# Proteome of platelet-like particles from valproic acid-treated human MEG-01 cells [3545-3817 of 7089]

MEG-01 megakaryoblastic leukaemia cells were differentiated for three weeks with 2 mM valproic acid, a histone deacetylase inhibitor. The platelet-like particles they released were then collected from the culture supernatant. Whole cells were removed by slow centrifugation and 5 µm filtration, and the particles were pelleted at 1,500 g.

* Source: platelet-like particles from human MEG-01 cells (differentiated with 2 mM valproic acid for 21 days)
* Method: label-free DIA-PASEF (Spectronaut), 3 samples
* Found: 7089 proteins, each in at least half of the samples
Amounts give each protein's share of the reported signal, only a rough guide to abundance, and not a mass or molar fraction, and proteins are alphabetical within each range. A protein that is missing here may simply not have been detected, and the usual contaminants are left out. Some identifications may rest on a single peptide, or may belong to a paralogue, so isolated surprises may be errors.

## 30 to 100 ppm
Gene name,Description
ACACB,Acetyl-CoA carboxylase 2
ADD3,Gamma-adducin
AMDHD2,N-acetylglucosamine-6-phosphate deacetylase
APAF1,Apoptotic protease-activating factor 1
ATAD3C,ATPase family AAA domain-containing protein 3C
CDC73,Parafibromin
CHD1L,Chromodomain-helicase-DNA-binding protein 1-like
COMP,Cartilage oligomeric matrix protein
CSTF3,Cleavage stimulation factor subunit 3
DCAF5,DDB1- and CUL4-associated factor 5
DIS3L2,DIS3-like exonuclease 2
DNAJC5,DnaJ homolog subfamily C member 5
EARS2,"Nondiscriminating glutamyl-tRNA synthetase EARS2, mitochondrial"
ELMOD2,ELMO domain-containing protein 2
FAM8A1,Protein FAM8A1
GATB,"Glutamyl-tRNA(Gln) amidotransferase subunit B, mitochondrial"
GNB1L,Guanine nucleotide-binding protein subunit beta-like protein 1
GSDMD,Gasdermin-D
H1-10,Histone H1.10
KCNK6,Potassium channel subfamily K member 6
MTMR6,"Phosphatidylinositol-3,5-bisphosphate 3-phosphatase MTMR6"
NAT1,Arylamine N-acetyltransferase 1
NIP7,60S ribosome subunit biogenesis protein NIP7 homolog
OGFOD3,2-oxoglutarate and iron-dependent oxygenase domain-containing protein 3
PDZD8,PDZ domain-containing protein 8
PGPEP1,Pyroglutamyl-peptidase 1
PRPF3,U4/U6 small nuclear ribonucleoprotein Prp3
RBFOX2,RNA binding protein fox-1 homolog 2
RPP21,Ribonuclease P protein subunit p21
SCO2,"Protein SCO2 homolog, mitochondrial"
SMIM12,Small integral membrane protein 12
SYVN1,E3 ubiquitin-protein ligase synoviolin
TRAPPC3,Trafficking protein particle complex subunit 3
TRMT61A,tRNA (adenine(58)-N(1))-methyltransferase catalytic subunit TRMT61A
ZW10,Centromere/kinetochore protein zw10 homolog

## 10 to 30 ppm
Symbol,Description
ABCB8,Mitochondrial potassium channel ATP-binding subunit
ACTN3,Alpha-actinin-3
ADAM17,Disintegrin and metalloproteinase domain-containing protein 17
AKAP1,"A-kinase anchor protein 1, mitochondrial"
AKAP13,A-kinase anchor protein 13
AKR1C2,Aldo-keto reductase family 1 member C2
ALG11,"GDP-Man:Man(3)GlcNAc(2)-PP-Dol alpha-1,2-mannosyltransferase"
ALG6,"Dolichyl pyrophosphate Man9GlcNAc2 alpha-1,3-glucosyltransferase"
ALKBH5,RNA demethylase ALKBH5
AQR,RNA helicase aquarius
ARFGAP1,ADP-ribosylation factor GTPase-activating protein 1
ARL15,ADP-ribosylation factor-like protein 15
ARMC6,Armadillo repeat-containing protein 6
ARMC8,Armadillo repeat-containing protein 8
ARSB,Arylsulfatase B
ASH2L,Set1/Ash2 histone methyltransferase complex subunit ASH2
ASL,Argininosuccinate lyase
ATP2C1,Calcium-transporting ATPase type 2C member 1
ATP5IF1,"ATPase inhibitor, mitochondrial"
ATP6AP2,Renin receptor
ATPAF2,ATP synthase mitochondrial F1 complex assembly factor 2
BAK1,Bcl-2 homologous antagonist/killer
BMI1,Polycomb complex protein BMI-1
BPNT2,"Golgi-resident adenosine 3',5'-bisphosphate 3'-phosphatase"
BSCL2,Seipin
C2CD2L,Phospholipid transfer protein C2CD2L
C2orf76,UPF0538 protein C2orf76
CALCOCO2,Calcium-binding and coiled-coil domain-containing protein 2
CCDC134,Coiled-coil domain-containing protein 134
CCDC50,Coiled-coil domain-containing protein 50
CD37,Leukocyte antigen CD37
CDKN2AIP,CDKN2A-interacting protein
CDS2,Phosphatidate cytidylyltransferase 2
CELF1,CUGBP Elav-like family member 1
CHD7,Chromodomain-helicase-DNA-binding protein 7
CKMT1A,"Creatine kinase U-type, mitochondrial"
CMIP,C-Maf-inducing protein
CNOT2,CCR4-NOT transcription complex subunit 2
COA6,Cytochrome c oxidase assembly factor 6 homolog
COA7,Cytochrome c oxidase assembly factor 7
COX15,Heme A synthase COX15
CRYZL1,Quinone oxidoreductase-like protein 1
CSNK1E,Casein kinase I isoform epsilon
CTDSP1,Carboxy-terminal domain RNA polymerase II polypeptide A small phosphatase 1
CWC22,Pre-mRNA-splicing factor CWC22 homolog
DAPK1,Death-associated protein kinase 1
DCTN6,Dynactin subunit 6
DERA,Deoxyribose-phosphate aldolase
DGKA,Diacylglycerol kinase alpha
DHX29,ATP-dependent RNA helicase DHX29
DOCK1,Dedicator of cytokinesis protein 1
DOCK8,Dedicator of cytokinesis protein 8
DPH1,2-(3-amino-3-carboxypropyl)histidine synthase subunit 1
DPP4,Dipeptidyl peptidase 4
EDEM1,ER degradation-enhancing alpha-mannosidase-like protein 1
EED,Polycomb protein EED
EIF1AD,Probable RNA-binding protein EIF1AD
EIF2B2,Translation initiation factor eIF2B subunit beta
ELMO2,Engulfment and cell motility protein 2
EMC9,ER membrane protein complex subunit 9
ENSA,Alpha-endosulfine
EPB41L5,Band 4.1-like protein 5
ERG28,Ergosterol biosynthetic protein 28 homolog
EXOC3,Exocyst complex component 3
EXOSC3,Exosome complex component RRP40
FAM174B,Membrane protein FAM174B
FAM50A,Protein FAM50A
FBXO22,F-box only protein 22
FCF1,rRNA-processing protein FCF1 homolog
FCGR1A,High affinity immunoglobulin gamma Fc receptor I
FGF23,Fibroblast growth factor 23
FLAD1,FAD synthase
FMNL1,Formin-like protein 1
FMNL3,Formin-like protein 3
FTSJ3,pre-rRNA 2'-O-ribose RNA methyltransferase FTSJ3
GBP1,Guanylate-binding protein 1
GHDC,GH3 domain-containing protein
GHITM,Growth hormone-inducible transmembrane protein
GID8,Glucose-induced degradation protein 8 homolog
GIGYF2,GRB10-interacting GYF protein 2
GIPC3,PDZ domain-containing protein GIPC3
GLA,Alpha-galactosidase A
GLG1,Golgi apparatus protein 1
GLIPR2,Golgi-associated plant pathogenesis-related protein 1
GMFB,Glia maturation factor beta
GMPPA,Mannose-1-phosphate guanylyltransferase regulatory subunit alpha
GNPAT,Dihydroxyacetone phosphate acyltransferase
GPX3,Glutathione peroxidase 3
GSK3B,Glycogen synthase kinase-3 beta
HACL1,2-hydroxyacyl-CoA lyase 1
HERPUD2,Homocysteine-responsive endoplasmic reticulum-resident ubiquitin-like domain member 2 protein
HLA-DPA1,"HLA class II histocompatibility antigen, DP alpha 1 chain"
HOOK3,Protein Hook homolog 3
HSD17B8,(3R)-3-hydroxyacyl-CoA dehydrogenase
HSF1,Heat shock factor protein 1
HSP90AA4P,Putative heat shock protein HSP 90-alpha A4
INTS3,Integrator complex subunit 3
INTS9,Integrator complex subunit 9
KIAA1755,Uncharacterized protein KIAA1755
KIDINS220,Kinase D-interacting substrate of 220 kDa
KIF22,Kinesin-like protein KIF22
KRI1,Protein KRI1 homolog
KSR1,Kinase suppressor of Ras 1
LENG8,Leukocyte receptor cluster member 8
LMBRD1,Lysosomal cobalamin transport escort protein LMBD1
LRRFIP1,Leucine-rich repeat flightless-interacting protein 1
LSG1,Large subunit GTPase 1 homolog
LSM1,U6 snRNA-associated Sm-like protein LSm1
LXN,Latexin
MAGEC1,Melanoma-associated antigen C1
MAL2,Protein MAL2
MAP3K11,Mitogen-activated protein kinase kinase kinase 11
MCOLN1,Mucolipin-1
METTL5,rRNA N(6)-adenosine-methyltransferase METTL5
MFN1,Mitofusin-1
MIX23,Protein MIX23
MPI,Mannose-6-phosphate isomerase
MRPL30,Large ribosomal subunit protein uL30m
MRPL32,Large ribosomal subunit protein bL32m
MRPS24,Small ribosomal subunit protein uS3m
MSI2,RNA-binding protein Musashi homolog 2
MTERF3,"Transcription termination factor 3, mitochondrial"
MTFMT,"Methionyl-tRNA formyltransferase, mitochondrial"
MTHFS,5-formyltetrahydrofolate cyclo-ligase
MYEF2,Myelin expression factor 2
MYO5A,Unconventional myosin-Va
N4BP2,NEDD4-binding protein 2
NABP1,SOSS complex subunit B2
NBAS,NBAS subunit of NRZ tethering complex
NCAPH,Condensin complex subunit 2
NCK2,Cytoplasmic protein NCK2
NDRG3,Protein NDRG3
NGDN,Neuroguidin
NIBAN1,Protein Niban 1
NIF3L1,NIF3-like protein 1
NUDT4B,Diphosphoinositol polyphosphate phosphohydrolase NUDT4B
NUMB,Protein numb homolog
NUP62,Nuclear pore glycoprotein p62
OARD1,ADP-ribose glycohydrolase OARD1
OGFOD1,Prolyl 3-hydroxylase OGFOD1
OPA3,Optic atrophy 3 protein
OSBPL3,Oxysterol-binding protein-related protein 3
PARP10,Protein mono-ADP-ribosyltransferase PARP10
PARP14,Protein mono-ADP-ribosyltransferase PARP14
PAWR,PRKC apoptosis WT1 regulator protein
PCK1,"Phosphoenolpyruvate carboxykinase, cytosolic [GTP]"
PDLIM5,PDZ and LIM domain protein 5
PDXP,Chronophin
PET100,"Protein PET100 homolog, mitochondrial"
PFDN5,Prefoldin subunit 5
PFN3,Profilin-3
PGAP4,GPI-N-acetylgalactosamine transferase PGAP4
PHAX,Phosphorylated adapter RNA export protein
PIK3C2B,Phosphatidylinositol 4-phosphate 3-kinase C2 domain-containing subunit beta
PIK3R4,Phosphoinositide 3-kinase regulatory subunit 4
PIP4K2B,Phosphatidylinositol 5-phosphate 4-kinase type-2 beta
PITPNA,Phosphatidylinositol transfer protein alpha isoform
PLA2G4A,Cytosolic phospholipase A2
POLD1,DNA polymerase delta catalytic subunit
POLR2A,DNA-directed RNA polymerase II subunit RPB1
POMT2,Protein O-mannosyl-transferase 2
PPAN,Suppressor of SWI4 1 homolog
PPIL4,Peptidyl-prolyl cis-trans isomerase-like 4
PPP1R16B,Protein phosphatase 1 regulatory inhibitor subunit 16B
PRKAB1,5'-AMP-activated protein kinase subunit beta-1
PRPF38B,Pre-mRNA-splicing factor 38B
PRRC1,Protein PRRC1
PRSS21,Testisin
PTPN23,Tyrosine-protein phosphatase non-receptor type 23
R3HCC1,R3H and coiled-coil domain-containing protein 1
RAD21,Double-strand-break repair protein rad21 homolog
RASA3,Ras GTPase-activating protein 3
RBM26,RNA-binding protein 26
RBM5,RNA-binding protein 5
RDH14,Retinol dehydrogenase 14
RFC2,Replication factor C subunit 2
RNF113A,E3 ubiquitin-protein ligase RNF113A
RNF185,E3 ubiquitin-protein ligase RNF185
RRAS2,Ras-related protein R-Ras2
RRP15,RRP15-like protein
RRP7A,Ribosomal RNA-processing protein 7 homolog A
SDAD1,Protein SDA1 homolog
SEC16A,Protein transport protein Sec16A
SFXN2,Sideroflexin-2
SH3BP5L,SH3 domain-binding protein 5-like
SHFL,Shiftless antiviral inhibitor of ribosomal frameshifting protein
SLC25A14,Brain mitochondrial carrier protein 1
SLC25A37,Mitoferrin-1
SLC27A2,Long-chain fatty acid transport protein 2
SLMAP,Sarcolemmal membrane-associated protein
SMARCA4,SWI/SNF-related matrix-associated actin-dependent regulator of chromatin subfamily A member 4
SMARCE1,SWI/SNF-related matrix-associated actin-dependent regulator of chromatin subfamily E member 1
SNAP29,Synaptosomal-associated protein 29
SNRPC,U1 small nuclear ribonucleoprotein C
SNW1,SNW domain-containing protein 1
SNX27,Sorting nexin-27
SOCS2,Suppressor of cytokine signaling 2
SPART,Spartin
SRC,Proto-oncogene tyrosine-protein kinase Src
SUMF2,Inactive C-alpha-formylglycine-generating enzyme 2
SYNGR1,Synaptogyrin-1
TAB1,TGF-beta-activated kinase 1 and MAP3K7-binding protein 1
TAL1,T-cell acute lymphocytic leukemia protein 1
TBL1XR1,F-box-like/WD repeat-containing protein TBL1XR1
TEP1,Telomerase protein component 1
TFB1M,"Dimethyladenosine transferase 1, mitochondrial"
THYN1,Thymocyte nuclear protein 1
TM6SF1,Transmembrane 6 superfamily member 1
TMEM201,Transmembrane protein 201
TNFAIP8L2,Tumor necrosis factor alpha-induced protein 8-like protein 2
TOR1AIP2,Torsin-1A-interacting protein 2
TRAPPC4,Trafficking protein particle complex subunit 4
TRIP12,E3 ubiquitin-protein ligase TRIP12
TSC1,Hamartin
TTC1,Tetratricopeptide repeat protein 1
TTC4,Tetratricopeptide repeat protein 4
UBE2E3,Ubiquitin-conjugating enzyme E2 E3
UBE2F,NEDD8-conjugating enzyme UBE2F
UBE4B,Ubiquitin conjugation factor E4 B
UBR1,E3 ubiquitin-protein ligase UBR1
UFC1,Ubiquitin-fold modifier-conjugating enzyme 1
UFM1,Ubiquitin-fold modifier 1
ULBP1,UL16-binding protein 1
USP25,Ubiquitin carboxyl-terminal hydrolase 25
USP47,Ubiquitin carboxyl-terminal hydrolase 47
UTRN,Utrophin
UXS1,UDP-glucuronic acid decarboxylase 1
VPS28,Vacuolar protein sorting-associated protein 28 homolog
VPS53,Vacuolar protein sorting-associated protein 53 homolog
WDR37,WD repeat-containing protein 37
WDR44,WD repeat-containing protein 44
XPNPEP3,Xaa-Pro aminopeptidase 3
YIPF6,Protein YIPF6
ZC3H11A,Zinc finger CCCH domain-containing protein 11A
ZCCHC3,Zinc finger CCHC domain-containing protein 3
ZFYVE26,Zinc finger FYVE domain-containing protein 26
ZNF330,Zinc finger protein 330
ZNF598,E3 ubiquitin-protein ligase ZNF598